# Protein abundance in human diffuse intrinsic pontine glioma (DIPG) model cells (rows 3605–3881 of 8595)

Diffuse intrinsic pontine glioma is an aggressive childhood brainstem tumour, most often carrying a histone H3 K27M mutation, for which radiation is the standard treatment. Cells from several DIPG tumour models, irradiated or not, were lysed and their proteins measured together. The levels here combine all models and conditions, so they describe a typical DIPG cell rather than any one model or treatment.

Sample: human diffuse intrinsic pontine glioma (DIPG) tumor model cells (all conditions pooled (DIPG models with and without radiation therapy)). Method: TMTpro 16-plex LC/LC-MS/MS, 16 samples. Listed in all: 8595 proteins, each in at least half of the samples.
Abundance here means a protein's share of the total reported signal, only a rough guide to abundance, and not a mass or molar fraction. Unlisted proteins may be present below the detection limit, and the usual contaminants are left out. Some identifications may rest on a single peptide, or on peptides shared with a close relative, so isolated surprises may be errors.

| rank | gene name | share (ppm) |
| --- | --- | --- |
| 3605 | BMS1 | 28 |
| 3606 | EPHA2 | 28 |
| 3607 | SCPEP1 | 28 |
| 3608 | COG8 | 28 |
| 3609 | RNMT | 28 |
| 3610 | SMYD3 | 28 |
| 3611 | PRPF38A | 28 |
| 3612 | NFKB2 | 28 |
| 3613 | CCDC93 | 28 |
| 3614 | ITPR3 | 28 |
| 3615 | LRWD1 | 28 |
| 3616 | RAD54L2 | 28 |
| 3617 | RP2 | 28 |
| 3618 | RPRD1A | 28 |
| 3619 | NECAP1 | 28 |
| 3620 | MORF4L2 | 28 |
| 3621 | WDR47 | 28 |
| 3622 | NFIX | 28 |
| 3623 | SF1 | 28 |
| 3624 | TRIP11 | 28 |
| 3625 | NDE1 | 28 |
| 3626 | FRYL | 28 |
| 3627 | TGFBRAP1 | 28 |
| 3628 | SFSWAP | 28 |
| 3629 | ZNF91 | 28 |
| 3630 | DNTTIP2 | 28 |
| 3631 | KIF14 | 28 |
| 3632 | MTSS2 | 28 |
| 3633 | TTC5 | 28 |
| 3634 | JUN | 28 |
| 3635 | NRIP1 | 28 |
| 3636 | DCAF8 | 28 |
| 3637 | ZNF830 | 28 |
| 3638 | AAR2 | 28 |
| 3639 | ATP2B3 | 28 |
| 3640 | POLR1A | 28 |
| 3641 | HSDL1 | 28 |
| 3642 | B4E1J2 | 28 |
| 3643 | CAB39L | 28 |
| 3644 | FAM114A2 | 28 |
| 3645 | NUP188 | 28 |
| 3646 | DCTN6 | 28 |
| 3647 | JUN_59248807_353aa | 28 |
| 3648 | AAMDC | 28 |
| 3649 | EDEM3 | 28 |
| 3650 | MGME1 | 28 |
| 3651 | LRSAM1 | 28 |
| 3652 | PPP1R12C | 28 |
| 3653 | PCID2 | 28 |
| 3654 | MAGED1 | 28 |
| 3655 | ELP2 | 28 |
| 3656 | SC5D | 28 |
| 3657 | FNDC3B | 28 |
| 3658 | BRD7 | 28 |
| 3659 | ABT1 | 28 |
| 3660 | ACSL1 | 28 |
| 3661 | SLAIN2 | 28 |
| 3662 | GET4 | 28 |
| 3663 | PLXNA1 | 28 |
| 3664 | GOLGA5 | 28 |
| 3665 | AKT2 | 28 |
| 3666 | B4E0A1 | 28 |
| 3667 | PIP5K1A | 28 |
| 3668 | ZKSCAN1 | 28 |
| 3669 | COL4A1 | 28 |
| 3670 | TXNDC9 | 28 |
| 3671 | GINS2 | 28 |
| 3672 | COL5A2 | 28 |
| 3673 | IRF2BP1 | 27 |
| 3674 | RCOR2 | 27 |
| 3675 | B4DUJ3 | 27 |
| 3676 | BCAT2 | 27 |
| 3677 | MFN2 | 27 |
| 3678 | IVNS1ABP | 27 |
| 3679 | EXOC4 | 27 |
| 3680 | MTMR9 | 27 |
| 3681 | GMPPB | 27 |
| 3682 | IMP3 | 27 |
| 3683 | SNTB2 | 27 |
| 3684 | EIF2B5 | 27 |
| 3685 | ATG9A | 27 |
| 3686 | OXR1 | 27 |
| 3687 | PIK3C3 | 27 |
| 3688 | MPRIP | 27 |
| 3689 | JMJD1C | 27 |
| 3690 | CA3 | 27 |
| 3691 | LRP8 | 27 |
| 3692 | INTS3 | 27 |
| 3693 | TRAF2 | 27 |
| 3694 | PIP5K1C | 27 |
| 3695 | URI1 | 27 |
| 3696 | SMIM12 | 27 |
| 3697 | SBF1 | 27 |
| 3698 | EXOC5 | 27 |
| 3699 | AKT1S1 | 27 |
| 3700 | VIPAS39 | 27 |
| 3701 | NAB1 | 27 |
| 3702 | WIPF1 | 27 |
| 3703 | ZC3H13 | 27 |
| 3704 | PI4K2A | 27 |
| 3705 | POLA2 | 27 |
| 3706 | PTGR3 | 27 |
| 3707 | TIMP1 | 27 |
| 3708 | SLC2A1 | 27 |
| 3709 | ZMYM4 | 27 |
| 3710 | VAC14 | 27 |
| 3711 | NOPCHAP1 | 27 |
| 3712 | CALB1 | 27 |
| 3713 | RNF17 | 27 |
| 3714 | ARPP19 | 27 |
| 3715 | TST | 27 |
| 3716 | VPS36 | 27 |
| 3717 | ITGA7 | 27 |
| 3718 | METTL14 | 27 |
| 3719 | USE1 | 27 |
| 3720 | FABP5 | 27 |
| 3721 | ZC2HC1A | 27 |
| 3722 | PRPF40B | 27 |
| 3723 | ABHD11 | 27 |
| 3724 | PI4KA | 27 |
| 3725 | CASP6 | 27 |
| 3726 | TAOK3 | 27 |
| 3727 | GINS4 | 27 |
| 3728 | KIAA0319L | 27 |
| 3729 | DNAAF10 | 27 |
| 3730 | UBR2 | 27 |
| 3731 | PRIM2 | 27 |
| 3732 | UBASH3B | 27 |
| 3733 | RIGI | 27 |
| 3734 | DUS2 | 27 |
| 3735 | CHAF1B | 27 |
| 3736 | DTNB | 27 |
| 3737 | CHEK1 | 27 |
| 3738 | SALL2 | 27 |
| 3739 | GATAD2A | 27 |
| 3740 | PRODH | 27 |
| 3741 | DCAF1 | 27 |
| 3742 | IL1RAP | 27 |
| 3743 | ELMO1 | 27 |
| 3744 | DOHH | 27 |
| 3745 | DVL3 | 27 |
| 3746 | PCK2 | 27 |
| 3747 | CCDC51 | 27 |
| 3748 | STIM1 | 27 |
| 3749 | ATAT1 | 27 |
| 3750 | NTMT1 | 27 |
| 3751 | GPAA1 | 27 |
| 3752 | SOX9 | 27 |
| 3753 | SZRD1 | 27 |
| 3754 | GLB1L2 | 27 |
| 3755 | TRAPPC8 | 27 |
| 3756 | TBC1D24 | 27 |
| 3757 | TLK2 | 27 |
| 3758 | DIAPH2 | 27 |
| 3759 | SYF2 | 27 |
| 3760 | DNAH10 | 27 |
| 3761 | COQ8B | 27 |
| 3762 | VGLL4 | 26 |
| 3763 | PCCB | 26 |
| 3764 | NBAS | 26 |
| 3765 | CTTNBP2NL | 26 |
| 3766 | ALKBH5 | 26 |
| 3767 | TEAD1 | 26 |
| 3768 | ZCCHC8 | 26 |
| 3769 | CYC1 | 26 |
| 3770 | ELP4 | 26 |
| 3771 | ATP6V1H | 26 |
| 3772 | SLC11A2 | 26 |
| 3773 | GPRASP2 | 26 |
| 3774 | ERAP2 | 26 |
| 3775 | METTL26 | 26 |
| 3776 | NMD3 | 26 |
| 3777 | ARMC1 | 26 |
| 3778 | QTRT2 | 26 |
| 3779 | EML1 | 26 |
| 3780 | PFDN4 | 26 |
| 3781 | TEAD4 | 26 |
| 3782 | DTNA | 26 |
| 3783 | PAIP2 | 26 |
| 3784 | GADD45GIP1 | 26 |
| 3785 | TIMM21 | 26 |
| 3786 | TEAD3 | 26 |
| 3787 | FAM135A | 26 |
| 3788 | NEU1 | 26 |
| 3789 | UXT | 26 |
| 3790 | RALGAPB | 26 |
| 3791 | PIH1D1 | 26 |
| 3792 | UBE2B | 26 |
| 3793 | FMNL2 | 26 |
| 3794 | TAF6 | 26 |
| 3795 | VAV2 | 26 |
| 3796 | COMMD2 | 26 |
| 3797 | HGH1 | 26 |
| 3798 | BSDC1 | 26 |
| 3799 | PIK3R4 | 26 |
| 3800 | BRAT1 | 26 |
| 3801 | DCAKD | 26 |
| 3802 | SORL1 | 26 |
| 3803 | ZWINT | 26 |
| 3804 | CEND1 | 26 |
| 3805 | RAB3B | 26 |
| 3806 | B3GLCT | 26 |
| 3807 | CDIPT | 26 |
| 3808 | DAZAP1 | 26 |
| 3809 | ASH1L | 26 |
| 3810 | VPS16 | 26 |
| 3811 | SRFBP1 | 26 |
| 3812 | SMC6 | 26 |
| 3813 | PYM1 | 26 |
| 3814 | STAM2 | 26 |
| 3815 | YARS2 | 26 |
| 3816 | MIA2 | 26 |
| 3817 | RBSN | 26 |
| 3818 | ANKRD54 | 26 |
| 3819 | CTAGE9 | 26 |
| 3820 | MARK1 | 26 |
| 3821 | SSBP4 | 26 |
| 3822 | HSBP1 | 26 |
| 3823 | ZC3H14 | 26 |
| 3824 | CKS1B | 26 |
| 3825 | DIP2A | 26 |
| 3826 | IKBKG | 26 |
| 3827 | PTDSS2 | 26 |
| 3828 | MAP3K20 | 26 |
| 3829 | LSM12 | 26 |
| 3830 | RABGGTB | 26 |
| 3831 | HIRIP3 | 26 |
| 3832 | CTAGE6 | 26 |
| 3833 | ASCC2 | 26 |
| 3834 | GIPC1 | 26 |
| 3835 | APAF1 | 26 |
| 3836 | GSTA4 | 26 |
| 3837 | MTX1 | 26 |
| 3838 | EMC10 | 26 |
| 3839 | OGFOD3 | 26 |
| 3840 | DDX31 | 26 |
| 3841 | RAB11FIP1 | 26 |
| 3842 | RELCH | 26 |
| 3843 | ADAM10 | 26 |
| 3844 | UTP18 | 26 |
| 3845 | TMA16 | 26 |
| 3846 | TARS2 | 26 |
| 3847 | PANK4 | 26 |
| 3848 | MYO1E | 26 |
| 3849 | ABHD17A | 26 |
| 3850 | TBC1D9 | 26 |
| 3851 | NDUFB9 | 26 |
| 3852 | LARP7 | 26 |
| 3853 | TRPS1 | 26 |
| 3854 | PRCC | 26 |
| 3855 | SCAF8 | 26 |
| 3856 | CDC40 | 26 |
| 3857 | SUPV3L1 | 26 |
| 3858 | AKAP9 | 26 |
| 3859 | STX8 | 26 |
| 3860 | RRP8 | 26 |
| 3861 | NELFA | 26 |
| 3862 | KAT7 | 26 |
| 3863 | PCBD2 | 26 |
| 3864 | PNPO | 26 |
| 3865 | RSRC1 | 26 |
| 3866 | LDAH | 26 |
| 3867 | DOCK6 | 26 |
| 3868 | GTF3C5 | 25 |
| 3869 | COL20A1 | 25 |
| 3870 | GGT7 | 25 |
| 3871 | MRPS10 | 25 |
| 3872 | ASL | 25 |
| 3873 | TTC27 | 25 |
| 3874 | ABCB7 | 25 |
| 3875 | DYNLT1 | 25 |
| 3876 | RRAS2 | 25 |
| 3877 | PTRHD1 | 25 |
| 3878 | ATXN7L3B | 25 |
| 3879 | H6PD | 25 |
| 3880 | PPP1R12B | 25 |
| 3881 | SRC | 25 |